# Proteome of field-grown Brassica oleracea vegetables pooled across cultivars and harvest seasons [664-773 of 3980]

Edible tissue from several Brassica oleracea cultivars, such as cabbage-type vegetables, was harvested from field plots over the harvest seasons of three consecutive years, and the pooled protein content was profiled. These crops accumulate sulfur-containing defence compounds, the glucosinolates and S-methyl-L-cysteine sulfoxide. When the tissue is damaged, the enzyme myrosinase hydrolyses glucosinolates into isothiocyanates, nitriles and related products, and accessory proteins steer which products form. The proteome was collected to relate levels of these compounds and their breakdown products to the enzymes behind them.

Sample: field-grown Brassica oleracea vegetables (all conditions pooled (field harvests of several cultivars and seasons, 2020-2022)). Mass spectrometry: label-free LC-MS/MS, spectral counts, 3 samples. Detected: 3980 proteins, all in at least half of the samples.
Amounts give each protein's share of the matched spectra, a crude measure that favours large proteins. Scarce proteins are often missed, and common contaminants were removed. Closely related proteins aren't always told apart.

{"id": "XP_013629099.1", "description": "probable Xaa-Pro aminopeptidase P", "abundance (ppm)": 370, "seen_in": "3/3"}
{"id": "Bo8g002640.1", "description": "Uncharacterized protein", "abundance (ppm)": 370, "seen_in": "2/3"}
{"id": "XP_013593092.1", "description": "probable ADP-ribosylation factor GTPase-activating protein AGD9", "abundance (ppm)": 370, "seen_in": "3/3"}
{"id": "YP_004927483.1", "description": "atp4 (mitochondrion)", "abundance (ppm)": 370, "seen_in": "3/3"}
{"id": "XP_013631149.1", "description": "protein disulfide-isomerase 2-3", "abundance (ppm)": 370, "seen_in": "3/3"}
{"id": "Bo7g082090.1", "description": "", "abundance (ppm)": 370, "seen_in": "2/3"}
{"id": "Bo4g179430.1", "description": "26S proteasome non-ATPase regulatory subunit 1 homolog", "abundance (ppm)": 370, "seen_in": "2/3"}
{"id": "XP_013587669.1", "description": "cinnamyl alcohol dehydrogenase 4", "abundance (ppm)": 370, "seen_in": "3/3"}
{"id": "XP_013637065.1", "description": "3-ketoacyl-CoA thiolase 2, peroxisomal", "abundance (ppm)": 370, "seen_in": "3/3"}
{"id": "XP_013613181.1", "description": "la protein 1", "abundance (ppm)": 370, "seen_in": "3/3"}
{"id": "Bo5g148200.1", "description": "", "abundance (ppm)": 370, "seen_in": "2/3"}
{"id": "XP_013589839.1", "description": "proteasome subunit beta type-1-like", "abundance (ppm)": 370, "seen_in": "3/3"}
{"id": "XP_013629044.1", "description": "polyadenylate-binding protein 2", "abundance (ppm)": 370, "seen_in": "3/3"}
{"id": "XP_013637095.1", "description": "probable methionine--tRNA ligase", "abundance (ppm)": 360, "seen_in": "3/3"}
{"id": "Bo1g108940.1", "description": "", "abundance (ppm)": 360, "seen_in": "2/3"}
{"id": "XP_013611370.1", "description": "cinnamoyl-CoA reductase 1", "abundance (ppm)": 360, "seen_in": "3/3"}
{"id": "XP_013611500.1", "description": "quinone oxidoreductase PIG3", "abundance (ppm)": 360, "seen_in": "3/3"}
{"id": "XP_013636942.1", "description": "protein transport protein Sec61 subunit alpha-like", "abundance (ppm)": 360, "seen_in": "3/3"}
{"id": "XP_013589563.1", "description": "60S ribosomal protein L17-2-like", "abundance (ppm)": 360, "seen_in": "3/3"}
{"id": "XP_013601322.1", "description": "peroxisomal acyl-coenzyme A oxidase 1", "abundance (ppm)": 360, "seen_in": "3/3"}
{"id": "XP_013630413.1", "description": "pyruvate kinase, cytosolic isozyme-like", "abundance (ppm)": 360, "seen_in": "3/3"}
{"id": "XP_013628639.1", "description": "LL-diaminopimelate aminotransferase, chloroplastic", "abundance (ppm)": 360, "seen_in": "3/3"}
{"id": "XP_013598350.1", "description": "UPF0261 protein y4oU isoform X1", "abundance (ppm)": 360, "seen_in": "3/3"}
{"id": "XP_013622301.1", "description": "FAM10 family protein At4g22670-like", "abundance (ppm)": 360, "seen_in": "3/3"}
{"id": "Bo7g097450.1", "description": "", "abundance (ppm)": 360, "seen_in": "2/3"}
{"id": "XP_013612460.1", "description": "NAD-dependent malic enzyme 1, mitochondrial", "abundance (ppm)": 360, "seen_in": "3/3"}
{"id": "XP_013593203.1", "description": "succinate dehydrogenase [ubiquinone] iron-sulfur subunit 1, mitochondrial", "abundance (ppm)": 360, "seen_in": "3/3"}
{"id": "XP_013592395.1", "description": "serine hydroxymethyltransferase 2, mitochondrial-like isoform X1", "abundance (ppm)": 360, "seen_in": "3/3"}
{"id": "XP_013614234.1", "description": "ras-related protein RABA1c", "abundance (ppm)": 360, "seen_in": "2/3"}
{"id": "XP_013586875.1", "description": "glutathione S-transferase U17", "abundance (ppm)": 350, "seen_in": "3/3"}
{"id": "XP_013605851.1", "description": "protein disulfide isomerase-like 1-3", "abundance (ppm)": 350, "seen_in": "3/3"}
{"id": "XP_013630668.1", "description": "probable mitochondrial-processing peptidase subunit alpha-1", "abundance (ppm)": 350, "seen_in": "3/3"}
{"id": "XP_013620589.1", "description": "importin-5-like", "abundance (ppm)": 350, "seen_in": "3/3"}
{"id": "Bo9g009510.1", "description": "", "abundance (ppm)": 350, "seen_in": "2/3"}
{"id": "XP_013612217.1", "description": "tubulin beta-4 chain", "abundance (ppm)": 350, "seen_in": "2/3"}
{"id": "XP_013629027.1", "description": "probable glucan 1,3-alpha-glucosidase", "abundance (ppm)": 350, "seen_in": "3/3"}
{"id": "XP_013583489.1", "description": "G-type lectin S-receptor-like serine/threonine-protein kinase At1g11330", "abundance (ppm)": 350, "seen_in": "3/3"}
{"id": "XP_013620574.1", "description": "staphylococcal nuclease domain-containing protein 1-like", "abundance (ppm)": 350, "seen_in": "3/3"}
{"id": "Bo6g055870.1", "description": "", "abundance (ppm)": 350, "seen_in": "2/3"}
{"id": "XP_013636025.1", "description": "glucan endo-1,3-beta-glucosidase", "abundance (ppm)": 350, "seen_in": "3/3"}
{"id": "Bo8g095950.1", "description": "Cysteine synthase", "abundance (ppm)": 350, "seen_in": "2/3"}
{"id": "XP_013606296.1", "description": "soluble inorganic pyrophosphatase 6, chloroplastic-like", "abundance (ppm)": 350, "seen_in": "3/3"}
{"id": "XP_013586185.1", "description": "protein TIC110, chloroplastic-like", "abundance (ppm)": 350, "seen_in": "3/3"}
{"id": "XP_013605035.1", "description": "eukaryotic translation initiation factor 3 subunit B-like", "abundance (ppm)": 350, "seen_in": "3/3"}
{"id": "XP_013586655.1", "description": "protein ASPARTIC PROTEASE IN GUARD CELL 1-like", "abundance (ppm)": 350, "seen_in": "3/3"}
{"id": "XP_013599656.1", "description": "uncharacterized protein LOC106307290", "abundance (ppm)": 340, "seen_in": "3/3"}
{"id": "XP_013630423.1", "description": "putative 4-hydroxy-4-methyl-2-oxoglutarate aldolase 2", "abundance (ppm)": 340, "seen_in": "3/3"}
{"id": "XP_013586252.1", "description": "uncharacterized protein LOC106295037", "abundance (ppm)": 340, "seen_in": "3/3"}
{"id": "Bo5g144980.1", "description": "", "abundance (ppm)": 340, "seen_in": "2/3"}
{"id": "XP_013602002.1", "description": "succinate dehydrogenase subunit 5, mitochondrial-like isoform X1", "abundance (ppm)": 340, "seen_in": "3/3"}
{"id": "XP_013600110.1", "description": "tryptophan synthase alpha chain, chloroplastic", "abundance (ppm)": 340, "seen_in": "3/3"}
{"id": "Bo7g033170.1", "description": "ATP synthase subunit beta", "abundance (ppm)": 340, "seen_in": "2/3"}
{"id": "XP_013629153.1", "description": "14-3-3-like protein GF14 mu isoform X2", "abundance (ppm)": 340, "seen_in": "3/3"}
{"id": "XP_013611447.1", "description": "ferredoxin--NADP reductase, leaf isozyme 1, chloroplastic", "abundance (ppm)": 340, "seen_in": "3/3"}
{"id": "XP_013605245.1", "description": "ketol-acid reductoisomerase, chloroplastic-like", "abundance (ppm)": 340, "seen_in": "3/3"}
{"id": "XP_013629427.1", "description": "14 kDa proline-rich protein DC2.15", "abundance (ppm)": 340, "seen_in": "3/3"}
{"id": "XP_013604393.1", "description": "60S ribosomal protein L12-2", "abundance (ppm)": 340, "seen_in": "2/3"}
{"id": "XP_013612471.1", "description": "asparagine--tRNA ligase, cytoplasmic 1", "abundance (ppm)": 340, "seen_in": "3/3"}
{"id": "XP_013604993.1", "description": "cysteine proteinase RD21a-like", "abundance (ppm)": 340, "seen_in": "3/3"}
{"id": "XP_013635758.1", "description": "calcium-transporting ATPase 4, plasma membrane-type", "abundance (ppm)": 340, "seen_in": "3/3"}
{"id": "XP_013636298.1", "description": "exportin-2", "abundance (ppm)": 340, "seen_in": "3/3"}
{"id": "XP_013632055.1", "description": "proteasome subunit alpha type-3", "abundance (ppm)": 340, "seen_in": "2/3"}
{"id": "XP_013598451.1", "description": "heat shock protein 83-like", "abundance (ppm)": 340, "seen_in": "3/3"}
{"id": "XP_013585942.1", "description": "imidazole glycerol phosphate synthase hisHF, chloroplastic", "abundance (ppm)": 340, "seen_in": "3/3"}
{"id": "Bo1g062650.1", "description": "photosystem II subunit O-2", "abundance (ppm)": 340, "seen_in": "2/3"}
{"id": "XP_013629300.1", "description": "geraniol 8-hydroxylase-like", "abundance (ppm)": 340, "seen_in": "3/3"}
{"id": "XP_013600269.1", "description": "NAP1-related protein 2-like", "abundance (ppm)": 340, "seen_in": "3/3"}
{"id": "XP_013631031.1", "description": "eukaryotic translation initiation factor 3 subunit E-like", "abundance (ppm)": 340, "seen_in": "3/3"}
{"id": "XP_013637213.1", "description": "bifunctional enolase 2/transcriptional activator isoform X1", "abundance (ppm)": 340, "seen_in": "3/3"}
{"id": "XP_013586637.1", "description": "valine--tRNA ligase", "abundance (ppm)": 340, "seen_in": "3/3"}
{"id": "XP_013631825.1", "description": "histone H2B.3", "abundance (ppm)": 340, "seen_in": "3/3"}
{"id": "XP_013630543.1", "description": "chaperonin 60 subunit beta 3, chloroplastic-like", "abundance (ppm)": 340, "seen_in": "3/3"}
{"id": "XP_013621673.1", "description": "26S protease regulatory subunit 6B homolog", "abundance (ppm)": 340, "seen_in": "3/3"}
{"id": "Bo1g153670.1", "description": "beta glucosidase 25", "abundance (ppm)": 340, "seen_in": "2/3"}
{"id": "XP_013585553.1", "description": "phytochrome B", "abundance (ppm)": 340, "seen_in": "3/3"}
{"id": "XP_013630085.1", "description": "mitogen-activated protein kinase 4", "abundance (ppm)": 340, "seen_in": "3/3"}
{"id": "XP_013625183.1", "description": "biotin carboxyl carrier protein of acetyl-CoA carboxylase 1, chloroplastic-like", "abundance (ppm)": 330, "seen_in": "3/3"}
{"id": "XP_013605382.1", "description": "3-oxo-Delta(4,5)-steroid 5-beta-reductase-like", "abundance (ppm)": 330, "seen_in": "3/3"}
{"id": "XP_013593198.1", "description": "WD-40 repeat-containing protein MSI4", "abundance (ppm)": 330, "seen_in": "3/3"}
{"id": "XP_013606999.1", "description": "flavonoid 3'-monooxygenase", "abundance (ppm)": 330, "seen_in": "3/3"}
{"id": "XP_013635859.1", "description": "nascent polypeptide-associated complex subunit alpha-like protein 1", "abundance (ppm)": 330, "seen_in": "3/3"}
{"id": "XP_013614110.1", "description": "nitrilase 2-like", "abundance (ppm)": 330, "seen_in": "3/3"}
{"id": "XP_013628436.1", "description": "nucleoside diphosphate kinase II, chloroplastic-like", "abundance (ppm)": 330, "seen_in": "3/3"}
{"id": "XP_013622081.1", "description": "ran-binding protein 1 homolog b-like", "abundance (ppm)": 330, "seen_in": "3/3"}
{"id": "XP_013637440.1", "description": "adenylosuccinate synthetase, chloroplastic", "abundance (ppm)": 330, "seen_in": "2/3"}
{"id": "XP_013629336.1", "description": "malate dehydrogenase", "abundance (ppm)": 330, "seen_in": "3/3"}
{"id": "XP_013613333.1", "description": "D-lactate dehydrogenase [cytochrome], mitochondrial isoform X1", "abundance (ppm)": 330, "seen_in": "3/3"}
{"id": "XP_013631367.1", "description": "ferredoxin, root R-B2", "abundance (ppm)": 330, "seen_in": "3/3"}
{"id": "XP_013630846.1", "description": "30S ribosomal protein S5, chloroplastic", "abundance (ppm)": 330, "seen_in": "3/3"}
{"id": "XP_013625203.1", "description": "annexin D4-like", "abundance (ppm)": 330, "seen_in": "3/3"}
{"id": "XP_013630721.1", "description": "ankyrin repeat domain-containing protein 2-like", "abundance (ppm)": 330, "seen_in": "3/3"}
{"id": "Bo4g134700.1", "description": "Glutamine synthetase", "abundance (ppm)": 320, "seen_in": "2/3"}
{"id": "XP_013597786.1", "description": "alpha-glucan phosphorylase 1", "abundance (ppm)": 320, "seen_in": "3/3"}
{"id": "XP_013607000.1", "description": "costars family protein ST45-2", "abundance (ppm)": 320, "seen_in": "3/3"}
{"id": "XP_013635850.1", "description": "eukaryotic translation initiation factor 4G", "abundance (ppm)": 320, "seen_in": "3/3"}
{"id": "XP_013593332.1", "description": "60S ribosomal protein L8-1", "abundance (ppm)": 320, "seen_in": "3/3"}
{"id": "XP_013598881.1", "description": "3-oxoacyl-[acyl-carrier-protein] synthase I, chloroplastic", "abundance (ppm)": 320, "seen_in": "3/3"}
{"id": "XP_013591791.1", "description": "calmodulin-5", "abundance (ppm)": 320, "seen_in": "2/3"}
{"id": "Bo9g174530.1", "description": "Succinate--CoA ligase", "abundance (ppm)": 320, "seen_in": "2/3"}
{"id": "XP_013586176.1", "description": "(+)-neomenthol dehydrogenase isoform X1", "abundance (ppm)": 320, "seen_in": "3/3"}
{"id": "XP_013629954.1", "description": "26S proteasome non-ATPase regulatory subunit 11 homolog", "abundance (ppm)": 320, "seen_in": "3/3"}
{"id": "XP_013612950.1", "description": "probable fructokinase-7", "abundance (ppm)": 320, "seen_in": "3/3"}
{"id": "XP_013638301.1", "description": "ras-related protein RABA2a", "abundance (ppm)": 320, "seen_in": "3/3"}
{"id": "XP_013604415.1", "description": "aspartate-semialdehyde dehydrogenase-like", "abundance (ppm)": 320, "seen_in": "3/3"}
{"id": "Bo6g112370.1", "description": "", "abundance (ppm)": 320, "seen_in": "2/3"}
{"id": "XP_013612895.1", "description": "myrosinase-like", "abundance (ppm)": 320, "seen_in": "3/3"}
{"id": "XP_013600474.1", "description": "3-hydroxyisobutyryl-CoA hydrolase-like protein 5", "abundance (ppm)": 320, "seen_in": "3/3"}
{"id": "XP_013637456.1", "description": "guanosine nucleotide diphosphate dissociation inhibitor 1", "abundance (ppm)": 320, "seen_in": "3/3"}
{"id": "XP_013615588.1", "description": "uncharacterized protein LOC106321921", "abundance (ppm)": 320, "seen_in": "3/3"}
{"id": "XP_013613965.1", "description": "receptor for activated C kinase 1C-like", "abundance (ppm)": 320, "seen_in": "3/3"}